Title: Macaca fascicularis COPB1 (Coatomer subunit beta) [G7PQN7]

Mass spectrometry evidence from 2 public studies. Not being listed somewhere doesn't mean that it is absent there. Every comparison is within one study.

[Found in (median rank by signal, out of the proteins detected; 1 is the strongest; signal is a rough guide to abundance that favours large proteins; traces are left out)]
• spinal cord: #890 of 5200 (1 study)
• cerebral cortex: #1000 of 5300 (1 study)

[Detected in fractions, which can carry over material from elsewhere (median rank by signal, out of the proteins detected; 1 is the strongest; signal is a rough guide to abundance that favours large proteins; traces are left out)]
• cerebral cortex, synaptosomes: #2100 of 7900 (1 study)